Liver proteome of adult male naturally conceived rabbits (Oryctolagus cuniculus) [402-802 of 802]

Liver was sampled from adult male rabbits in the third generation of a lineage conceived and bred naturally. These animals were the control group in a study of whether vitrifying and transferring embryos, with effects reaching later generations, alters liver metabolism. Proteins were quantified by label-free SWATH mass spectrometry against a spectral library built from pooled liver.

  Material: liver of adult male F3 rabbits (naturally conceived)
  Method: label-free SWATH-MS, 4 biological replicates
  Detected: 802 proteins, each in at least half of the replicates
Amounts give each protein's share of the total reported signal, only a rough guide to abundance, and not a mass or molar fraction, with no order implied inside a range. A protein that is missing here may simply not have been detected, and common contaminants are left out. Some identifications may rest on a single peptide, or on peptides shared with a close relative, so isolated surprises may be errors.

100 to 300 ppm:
A0A088QE26 (Lysozyme); A0A0B5H675 (Dihydrofolate reductase variant 3); A0A0C6G5I3 (IgG light chain); ABCD3 (Uncharacterized protein) [G1SML4]; ACADL (Uncharacterized protein) [G1SRD2]; ACCS (Uncharacterized protein) [G1SSW1]; ACSM3 (Uncharacterized protein) [G1SY52]; ACSM5 (Uncharacterized protein) [G1SPY9]; ACSS2 (Uncharacterized protein) [G1SH60]; ACSS3 (Uncharacterized protein) [G1TA53]; ACTN4 (Uncharacterized protein) [G1TUC8]; ADAM8 (unspecific monooxygenase) [G1TD62]; ADI1 (1,2-dihydroxy-3-keto-5-methylthiopentene dioxygenase) [G1SDH5]; AHSA1 (Uncharacterized protein) [G1SFE9]; AHSG (Alpha-2-HS-glycoprotein) [U3KMR2]; AKR1B19 (Aldo-keto reductase family 1, member B19) [I4DEZ5]; AMBP (Uncharacterized protein) [G1TSY8]; ANXA1 (Annexin) [G1TIS5]; ANXA3 (Annexin) [G1TEM7]; APEH (Acylamino-acid-releasing enzyme) [G1U1W4]; APOA1BP (NAD(P)H-hydrate epimerase) [G1TB49]; APOH (Uncharacterized protein) [G1SJM1]; ARF4 (Uncharacterized protein) [G1SE57]; ASAH1 (Uncharacterized protein) [G1SL85]; ASGR2 (Uncharacterized protein) [G1TMF8]; ASPG (Uncharacterized protein) [G1TF44]; ATL3 (Uncharacterized protein) [G1TF32]; ATP5I (ATP synthase F(0) complex subunit e, mitochondrial) [G1U6B4]; BBOX1 (Uncharacterized protein) [G1U033]; BDH2 (Uncharacterized protein) [G1SDV3].
BLVRB (Uncharacterized protein) [G1SIB6]; BPHL (Uncharacterized protein) [G1SXZ9]; BPNT1 (Uncharacterized protein) [G1SZ85]; CARKD (ATP-dependent (S)-NAD(P)H-hydrate dehydratase) [G1T9P2]; CLIC1 (Chloride intracellular channel protein) [G1U4G9]; CMAS (Uncharacterized protein) [G1T4S5]; CNDP2 (Uncharacterized protein) [U3KM31]; COPB1 (Coatomer subunit beta) [G1SDA4]; COX4I1 (Cytochrome c oxidase subunit 4 isoform 1, mitochondrial) [G1SG11]; CPT2 (Uncharacterized protein) [G1TC19]; CS (Citrate synthase) [G1SSK8]; CSTB (Uncharacterized protein) [G1TME7]; CTSB (Uncharacterized protein) [G1TBY1]; CTSC (Uncharacterized protein) [G1T7L0]; CTSZ (Uncharacterized protein) [G1TRH3]; CYP2C14 (Cytochrome P450 2C14) [G1TTF9]; CYP2C4 (Cytochrome P450 2C4) [G1TR70]; CYP2E1 (Cytochrome P450 2E1) [Q29508]; CYP39A1 (Uncharacterized protein) [G1SDZ9]; CYP3A6 (Cytochrome P450 3A6) [G1THD9]; CYP4A6 (Cytochrome P450 4A6) [G1SMA4]; CYP8B1 (7-alpha-hydroxycholest-4-en-3-one 12-alpha-hydroxylase) [G1U1D5]; DHTKD1 (Uncharacterized protein) [G1SWY2]; DLAT (Acetyltransferase component of pyruvate dehydrogenase complex) [G1T9S4]; DPP3 (Uncharacterized protein) [G1TPL7]; DPYD (Uncharacterized protein) [G1SVJ1]; ECHDC1 (Uncharacterized protein) [G1SR79]; ECHDC3 (Uncharacterized protein) [U3KPM4]; EPRS (Bifunctional glutamate/proline--tRNA ligase) [G1T2I4]; FAAH (Uncharacterized protein) [G1U4I6].
FABP7 (Uncharacterized protein) [G1SFJ8]; FAHD2A (Uncharacterized protein) [G1TPZ3]; FASN (Fatty acid synthetase) [T2FI70]; FN1 (Fibronectin) [Q28749]; FTH1 (Ferritin) [G1T6Q8]; G1SKW5 (Uncharacterized protein); G1TYS3 (Tetratricopeptide repeat protein 38); G1U6P5 (Ig-like domain-containing protein); G1U7A3 (Carboxylic ester hydrolase); G1U9P0 (Peroxisomal 2,4-dienoyl-CoA reductase [(3E)-enoyl-CoA-producing]); GARS (Glycine--tRNA ligase) [G1SNM1]; GCLM (Uncharacterized protein) [G1T647]; GLDC (Uncharacterized protein) [G1SL36]; GLS2 (Uncharacterized protein) [G1TBD6]; GLYCTK (Uncharacterized protein) [G1STY0]; GSTM4 (Uncharacterized protein) [G1TLH1]; GYS2 (Glycogen [starch] synthase) [G1U9R5]; HBB2 (Hemoglobin subunit beta-1/2) [A0A140TAV6]; HINT2 (HIT domain-containing protein) [G1U3V0]; HNRNPA3 (Uncharacterized protein) [U3KLZ3]; IMMT (MICOS complex subunit MIC60) [G1SYR9]; ISOC2 (Uncharacterized protein) [G1TKG2]; ITGA1 (Uncharacterized protein) [G1T169]; ITGB1 (Integrin beta) [G1SK33]; KTN1 (Uncharacterized protein) [G1SZR7]; KYAT3 (Uncharacterized protein) [G1STX7]; LACTB2 (Uncharacterized protein) [G1SUR0]; LIPA (Lipase) [G1SFN1]; LOC100008885 (IF rod domain-containing protein) [G1TMP1]; LOC100340772 (UDP-glucuronosyltransferase) [G1TA30].
LOC100342119 (Solute carrier organic anion transporter family member) [G1T960]; LOC100342853 (5-hydroxyisourate hydrolase) [G1TFX3]; LOC100347914 (3-beta hydroxysteroid dehydrogenase/isomerase domain-containing protein) [U3KNU8]; LOC100350872 (Bile acid-CoA:amino acid N-acyltransferase) [G1TGB5]; LOC100352753 (Carboxylic ester hydrolase) [G1T7P3]; LOC100356754 (Steryl-sulfatase) [G1SLL6]; LOC100356924 (Uncharacterized protein) [G1U5L6]; LOC100357148 (Glutathione S-transferase) [G1TNI4]; LOC100359247 (Major facilitator superfamily (MFS) profile domain-containing protein) [G1U8B0]; LOC103347152 (17beta-estradiol 17-dehydrogenase) [G1TQ67]; LRRC59 (Uncharacterized protein) [G1SM52]; LSS (Terpene cyclase/mutase family member) [G1SGG6]; LYPLA1 (Acyl-protein thioesterase 1) [G1SRM4]; MTCH2 (Uncharacterized protein) [G1SQW0]; MX1 (Uncharacterized protein) [G1TJ20]; MYO1C (Uncharacterized protein) [G1SCI5]; NDRG1 (Uncharacterized protein) [G1TBJ4]; NDUFA10 (NADH dehydrogenase [ubiquinone] 1 alpha subcomplex subunit 10, mitochondrial) [G1TZQ6]; NDUFS3 (Uncharacterized protein) [G1SQU6]; NIPSNAP1 (Uncharacterized protein) [G1TN54]; NIPSNAP3A (Uncharacterized protein) [G1SU01]; NME2 (Nucleoside diphosphate kinase) [G1U9T4]; NPEPPS (Uncharacterized protein) [G1U2R2]; NUDT12 (Uncharacterized protein) [G1TE35]; OAT (Uncharacterized protein) [G1T5M0]; OSTF1 (Uncharacterized protein) [G1TCW2]; PACSIN3 (Uncharacterized protein) [G1TYV3]; PAFAH2 (Uncharacterized protein) [G1T3V9]; PDZK1 (Na(+)/H(+) exchange regulatory cofactor NHE-RF3) [G1TJJ4]; PGM2 (Uncharacterized protein) [G1T616].
PGRMC2 (Uncharacterized protein) [G1TVG8]; PHGDH (D-3-phosphoglycerate dehydrogenase) [G1SPL1]; PRELP (Uncharacterized protein) [G1U0R6]; PRKAR2A (Uncharacterized protein) [G1U522]; PROSC (Pyridoxal phosphate binding protein) [G1TJW8]; PSMB5 (Proteasome subunit beta type) [G1T4Q9]; PSMD13 (Uncharacterized protein) [U3KME2]; PSME1 (Uncharacterized protein) [G1U8C4]; PSME2 (Uncharacterized protein) [G1SIH1]; PTGR2 (Uncharacterized protein) [G1SRP8]; PTPA (Serine/threonine-protein phosphatase 2A activator) [G1TX59]; Q5YJI2 (Ras GTPase-activating-like protein IQGAP2); Q95L64 (CD36 antigen); RARS (Uncharacterized protein) [G1TA11]; RBKS (Ribokinase) [G1SZT1]; S100A12 (Protein S100) [A0A0A0MQQ2]; S100A9 (Protein S100) [A0A0A0MQP9]; SCARB2 (Uncharacterized protein) [G1SJL6]; SCCPDH (Uncharacterized protein) [G1SEN8]; SCP2 (Non-specific lipid-transfer protein) [G1SHT2]; SCRN2 (Uncharacterized protein) [G1SX92]; SDHA (Succinate dehydrogenase (quinone)) [Q0QF14]; SEC13 (Uncharacterized protein) [G1SZT8]; SEC24A (Uncharacterized protein) [G1SUT8]; SERPINB1 (Uncharacterized protein) [G1SN67]; SGPL1 (Uncharacterized protein) [G1TEG1]; SHPK (Uncharacterized protein) [G1SU89]; SIRT5 (NAD-dependent protein deacylase sirtuin-5, mitochondrial) [G1SSN2]; SLC22A1 (Solute carrier family 22 member 1) [A0A0A0MQP6]; SPRYD4 (Uncharacterized protein) [G1STS9].
SQRDL (Sulfide:quinone oxidoreductase, mitochondrial) [G1T782]; SRI (Uncharacterized protein) [G1T9I4]; SRP72 (Signal recognition particle subunit SRP72) [G1T2W1]; SYPL1 (Uncharacterized protein) [G1T8S7]; TARS (threonine--tRNA ligase) [G1SDU6]; THNSL1 (Uncharacterized protein) [G1T435]; TNFSF14 (TNF superfamily member 14) [G1SUZ1]; TOMM70 (Uncharacterized protein) [G1SF32]; TPP1 (Uncharacterized protein) [G1SRB7]; TTPA (Uncharacterized protein) [G1SIW7]; TXNDC17 (Uncharacterized protein) [G1TBW1]; TXNRD1 (Uncharacterized protein) [G1SKS9]; U3KLT3 (Uncharacterized protein); UGT1A1 (UDP-glucuronosyltransferase) [G1TM22]; UGT2B16 (UDP-glucuronosyltransferase) [G1U956]; USO1 (Uncharacterized protein) [G1T7T6]; VARS (Valine--tRNA ligase) [G1TWP4]; VTN (Vitronectin) [G1U415]; YWHAG (Uncharacterized protein) [G1TZP0]; YWHAQ (14-3-3 protein theta) [G1SZD6].

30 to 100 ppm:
A1BG (Alpha-1B-glycoprotein) [G1SYM4]; A5HC45 (Cathepsin D); AARS (Alanine--tRNA ligase, cytoplasmic) [G1SW24]; ABCA6 (Uncharacterized protein) [G1T7B3]; ABCC2 (Canalicular multispecific organic anion transporter 1) [G1SUM7]; ABCC3 (Uncharacterized protein) [G1SI90]; ACACB (Uncharacterized protein) [G1ST24]; ACOT13 (Uncharacterized protein) [G1T641]; ADH6 (Uncharacterized protein) [G1SCD6]; AIMP2 (Uncharacterized protein) [G1T3N8]; AKR1D1 (3-oxo-5-beta-steroid 4-dehydrogenase) [G1TCR9]; ANXA7 (Annexin) [G1T3I9]; APOA4 (Apolipoprotein A-IV (Predicted)) [B7NZM0]; APOB (Apolipoprotein B) [G1U9R4]; APOC3 (Uncharacterized protein) [G1U2V8]; ARPC5 (Actin-related protein 2/3 complex subunit 5) [G1TV31].
ASGR1 (Uncharacterized protein) [G1U416]; ASPH (Aspartyl beta-hydroxylase/Triadin domain-containing protein) [G1U0Z8]; ATOX1 (Uncharacterized protein) [G1T2N1]; ATP1B1 (Sodium/potassium-transporting ATPase subunit beta) [G1TUE1]; AZGP1 (Uncharacterized protein) [G1TN25]; B2ZF44 (Basigin); BCAP31 (Uncharacterized protein) [G1TER3]; BCL2L13 (Uncharacterized protein) [G1TB74]; BLMH (Bleomycin hydrolase) [G1SK48]; CA1 (Carbonic anhydrase 1) [G1SN31]; CAMP (Uncharacterized protein) [G1T9L4]; CBS (Cystathionine beta-synthase) [G1TE53]; CDA (Uncharacterized protein) [G1TB81]; CDIPT (CDP-diacylglycerol--inositol 3-phosphatidyltransferase) [G1TWS0]; CHDH (Uncharacterized protein) [G1SWH6]; CKAP4 (Uncharacterized protein) [G1SCT0].
COBLL1 (Uncharacterized protein) [G1TDD0]; COL14A1 (Uncharacterized protein) [G1T933]; CP (Uncharacterized protein) [U3KMC6]; CPNE3 (Uncharacterized protein) [U3KPF0]; CRYM (Uncharacterized protein) [G1TCR0]; CUBN (Uncharacterized protein) [U3KLX7]; CYP27A1 (Sterol 26-hydroxylase, mitochondrial) [G1SJK7]; D5G340 (Apolipoprotein E4); DDO (Uncharacterized protein) [G1SF05]; DDX58 (Putative ATP-dependent RNA helicase DDX58) [V5TEN5]; DIABLO (Uncharacterized protein) [G1TZ19]; DSG2 (Uncharacterized protein) [G1SSW0]; ECH1 (Uncharacterized protein) [G1U3I5]; EIF3J (Eukaryotic translation initiation factor 3 subunit J) [G1SNT1]; EIF4G1 (Eukaryotic translation initiation factor 4 gamma 1) [G1SQD1]; ELF1 (Uncharacterized protein) [G1SPS8].
EPCAM (Uncharacterized protein) [G1SQK6]; ESYT1 (Uncharacterized protein) [G1TDJ3]; ETNPPL (Uncharacterized protein) [G1T9T6]; FIS1 (Uncharacterized protein) [G1TM35]; G1TDR0 (Carboxylic ester hydrolase); G1TGR8 (ATP synthase subunit b); G1TH83 (Phytanoyl-CoA dioxygenase, peroxisomal); G1TUA6 (Uncharacterized protein); G1TUP9 (Large ribosomal subunit protein uL23); G1TVN7 (Uncharacterized protein); G1TVZ5 (Uncharacterized protein); G1U1Y5 (Uncharacterized protein); GCAT (Uncharacterized protein) [G1TNV7]; GGCT (Uncharacterized protein) [G1SNK5]; GLRX (Glutaredoxin-1) [G1TAC4]; GLRX5 (Uncharacterized protein) [G1T3R1].
GNAI2 (Uncharacterized protein) [G1TRG8]; GSN (Uncharacterized protein) [G1U9R8]; GSTP1 (Uncharacterized protein) [G1U9R0]; HSD17B2 (Uncharacterized protein) [G1TC34]; HSD17B8 (Uncharacterized protein) [G1TZX4]; HSPG2 (Uncharacterized protein) [G1TN89]; IDNK (Gluconokinase) [G1T2G9]; ITI (Inter-alpha-trypsin inhibitor heavy chain H1) [Q9TTJ4]; ITIH4 (Uncharacterized protein) [G1TY29]; KRT19 (Uncharacterized protein) [G1TAY6]; LDHD (Uncharacterized protein) [G1SGE9]; LGALS1 (Galectin) [G1TPZ1]; LGALS2 (Galectin) [G1SHN8]; LHPP (Uncharacterized protein) [G1SWS5]; LOC100338916 (Uncharacterized protein) [U3KP24]; LOC100341018 (Cytochrome P450, family 4, subfamily A, polypeptide 5) [G1TJN0].
LOC100341843 (L-gulonolactone oxidase) [G1U346]; LOC100342438 (Cytochrome b5 type B) [G1STN6]; LOC100343982 (Cytochrome b-c1 complex subunit 6) [G1STE1]; LOC100344005 (Acyl-CoA thioesterase 4) [G1TK74]; LOC100348038 (Uncharacterized protein) [G1TLP9]; LOC100349129 (Uncharacterized protein) [G1TNH9]; LOC100349900 (SEC14 like lipid binding 4) [G1SE17]; LOC100350311 (Carnitine O-palmitoyltransferase 1, muscle isoform) [U3KM51]; LOC100352491 (C1q domain-containing protein) [G1TZA1]; LOC100352752 (Uncharacterized protein) [G1TUX5]; LOC100354037 (Uncharacterized protein) [G1TRC0]; LOC100357917 (Glutathione S-transferase) [G1T0R9]; LOC100358248 (Carboxylic ester hydrolase) [G1SN51]; LOC103345437 (Histidine kinase/HSP90-like ATPase domain-containing protein) [G1T139]; LRPPRC (Uncharacterized protein) [G1T8M9]; MARS (Uncharacterized protein) [G1SSX5].
MBL2 (Uncharacterized protein) [G1T3Z1]; MCFD2 (Uncharacterized protein) [G1STS4]; MIA3 (Uncharacterized protein) [G1TM48]; MLEC (Uncharacterized protein) [G1U070]; MMAB (Uncharacterized protein) [G1T6G1]; MRI1 (Methylthioribose-1-phosphate isomerase) [G1TPW2]; MSRA (Uncharacterized protein) [G1SJJ9]; MYLK (Myosin light chain kinase, smooth muscle) [G1TZS1]; NAP1L4 (Uncharacterized protein) [G1SPB8]; NAPA (Uncharacterized protein) [G1SEF8]; NDUFA11 (NADH dehydrogenase [ubiquinone] 1 alpha subcomplex subunit 11) [G1U3P6]; NDUFB4 (Uncharacterized protein) [U3KMY5]; NDUFC2 (NADH dehydrogenase [ubiquinone] 1 subunit C2) [G1SEF1]; NSDHL (Uncharacterized protein) [G1SU17]; NUDT5 (Uncharacterized protein) [G1SWZ1]; PBLD (Uncharacterized protein) [G1SLT6].
PDCD6IP (Uncharacterized protein) [G1TEG8]; PDLIM5 (Uncharacterized protein) [G1SXU2]; PON2 (Uncharacterized protein) [G1SGM3]; PPL (Uncharacterized protein) [G1T1G8]; PPP1R7 (Uncharacterized protein) [G1TS93]; PSMD3 (Uncharacterized protein) [G1TP15]; PTRH2 (Uncharacterized protein) [G1U3G6]; Q28708 (L-caldesmon); RPL3 (Large ribosomal subunit protein uL3) [G1TL06]; S100A11 (Protein S100) [G1SNE8]; S100A8 (Protein S100) [G1SXG6]; SLC25A15 (Uncharacterized protein) [G1TC55]; SLC25A20 (Uncharacterized protein) [G1TBL1]; SPTBN1 (Uncharacterized protein) [G1SN11]; STBD1 (Uncharacterized protein) [G1TRY8]; STEAP4 (Uncharacterized protein) [G1SHU3].
THNSL2 (Uncharacterized protein) [G1TU17]; TMEM256 (Uncharacterized protein) [G1SP49]; TPK1 (Uncharacterized protein) [G1SJN1]; UGGT1 (UDP-glucose:glycoprotein glucosyltransferase 1) [G1TB05]; UQCRB (Cytochrome b-c1 complex subunit 7) [G1SUH5]; UQCRQ (Uncharacterized protein) [G1T5S9]; WDR1 (Uncharacterized protein) [G1SHS7]; XDH (Uncharacterized protein) [G1SF10]; XPNPEP1 (Uncharacterized protein) [G1SK52].

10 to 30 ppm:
A0A0C6FQU5 (IgG heavy chain VDJ region); A0A0G2JH23 (Uncharacterized protein); ABCA8 (Uncharacterized protein) [G1SUA7]; ABHD11 (Uncharacterized protein) [G1T134]; ACMSD (Uncharacterized protein) [G1SDS9]; ACO2 (Aconitate hydratase, mitochondrial) [G1TUX2]; ADHFE1 (Uncharacterized protein) [G1SUY8]; AKR1C28 (3alpha(17beta)-hydroxysteroid dehydrogenase) [J7MBS9]; ALDH16A1 (Uncharacterized protein) [G1TM29]; ARFGAP2 (Uncharacterized protein) [G1SGR8]; C1orf50 (Uncharacterized protein) [G1TZE5]; C5 (Uncharacterized protein) [G1SPF9]; C9orf64 (Queuosine 5'-phosphate N-glycosylase/hydrolase) [G1SVZ8]; CACYBP (Uncharacterized protein) [G1SLM1]; CGN (Uncharacterized protein) [G1U868]; COTL1 (Uncharacterized protein) [G1T823]; CRAT (Uncharacterized protein) [G1TPB1]; DSC2 (Uncharacterized protein) [G1T3H9]; DSP (Uncharacterized protein) [G1T4V7]; EPB41 (Uncharacterized protein) [G1SRE6]; ERAP1 (Uncharacterized protein) [G1STW2]; FGGY (Uncharacterized protein) [G1SL94]; G1T420 (UDP-glucuronosyltransferase); G1TI08 (Transgelin); G1TI63 (Ig-like domain-containing protein); G1TK56 (Uncharacterized protein); G1TTC8 (Carbonyl reductase (NADPH)); G6PC (Glucose-6-phosphatase catalytic subunit 1) [G1TAP9].
GCHFR (Uncharacterized protein) [G1SP82]; GCN1 (Uncharacterized protein) [G1SPJ5]; GDA (Uncharacterized protein) [G1T386]; HAO2 (Uncharacterized protein) [G1TET5]; IMPA2 (Uncharacterized protein) [G1TCX4]; LOC100340442 (Uncharacterized protein) [G1U2A1]; LOC100344979 (Uncharacterized protein) [G1U612]; LOC100345029 (Solute carrier family 22 member 24) [G1TEC4]; LOC100346772 (Alpha-mannosidase) [G1T8S8]; LOC100352363 (Cytochrome c oxidase subunit 6C) [G1TPV7]; LOC100352659 (m7GpppX diphosphatase) [U3KMH8]; LOC127489309 (NADP-dependent oxidoreductase domain-containing protein) [G1TEG4]; LTA4H (Leukotriene A(4) hydrolase) [G1SP54]; LUM (Lumican) [G1SP97]; MCCC1 (Uncharacterized protein) [G1T379]; MOCS1 (Molybdenum cofactor synthesis-step 1 protein B splice type I) [Q9N1B3]; NADK2 (NAD kinase 2, mitochondrial) [G1SWN7]; NDUFB9 (Uncharacterized protein) [G1TQG1]; NLRX1 (Uncharacterized protein) [G1TY83]; NME1 (Nucleoside diphosphate kinase) [G1U7U3]; NMRAL1 (Uncharacterized protein) [G1SRN2]; NQO1 (Uncharacterized protein) [U3KNP2]; NSFL1C (Uncharacterized protein) [G1T3Z2]; NUCB1 (Uncharacterized protein) [G1TLD3]; OCIAD1 (Uncharacterized protein) [G1TUY5]; OGDHL (Uncharacterized protein) [G1T650]; PMPCB (Uncharacterized protein) [G1SYT7]; PSMB4 (Proteasome subunit beta type) [G1T918].
PSMD6 (Uncharacterized protein) [G1U115]; RBBP9 (Uncharacterized protein) [G1T8N7]; RETSAT (Uncharacterized protein) [G1TGH4]; RNPEP (Uncharacterized protein) [G1TWU9]; SERPINC1 (Uncharacterized protein) [G1SIK0]; STIP1 (Uncharacterized protein) [G1TAF8]; SUOX (Uncharacterized protein) [G1SEI0]; THRSP (Uncharacterized protein) [G1SEE9]; TTC36 (Uncharacterized protein) [G1SYP5]; ZC3HAV1 (Poly [ADP-ribose] polymerase) [U3KN58].

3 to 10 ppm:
CISD1 (Uncharacterized protein) [G1SIP6]; COMMD5 (Uncharacterized protein) [G1SR33]; COQ9 (Uncharacterized protein) [G1THF1]; CYP2C1 (Cytochrome P450 2C1) [G1TSF3]; DNPH1 (2'-deoxynucleoside 5'-phosphate N-hydrolase 1) [G1TYL5]; FAM210B (Uncharacterized protein) [G1TEP2]; IFI35 (Uncharacterized protein) [U3KP85]; KNG1 (Uncharacterized protein) [G1SN00].
LOC100352571 (60S ribosomal protein L13) [G1TPV0]; LOC100355188 (Golgin subfamily A conserved domain-containing protein) [G1TWL2]; LRBA (LPS responsive beige-like anchor protein) [G1U7L3]; MAN2A1 (Alpha-mannosidase) [G1SJN5]; MARC2 (Mitochondrial amidoxime reducing component 2) [G1T4V2]; MDP1 (Uncharacterized protein) [G1TJL0]; MOGS (Uncharacterized protein) [G1T974]; NDUFA6 (Uncharacterized protein) [G1T9F6].
NDUFA7 (Uncharacterized protein) [G1SXD6]; PLG (Plasminogen) [G1U9Q9]; PXMP4 (Peroxisomal membrane protein 4) [G1TI52]; QARS (Glutamine--tRNA ligase) [G1SN68]; RBP4 (Retinol-binding protein 4) [G1SZH0]; SERPING1 (Plasma protease C1 inhibitor) [G1SCJ8]; TFR2 (Uncharacterized protein) [G1TTY5]; TMEM205 (Uncharacterized protein) [G1SVT0].
UFL1 (Uncharacterized protein) [G1SGS7].

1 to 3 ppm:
A0A0B4J1Q3 (Uncharacterized protein); APOM (Uncharacterized protein); G1TKP3 (Ig-like domain-containing protein).